# Neurospora crassa gtp-14 (Ypt/Rab-type GTPase Rab7)

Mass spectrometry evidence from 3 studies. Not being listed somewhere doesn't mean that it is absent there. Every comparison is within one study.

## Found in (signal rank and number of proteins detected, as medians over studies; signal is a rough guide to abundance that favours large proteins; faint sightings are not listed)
* conidia [#1000 of 3600 (1 study)]
* cultured cells [#1000 of 3200 (2 studies)]
* mycelium [#1200 of 3600 (1 study)]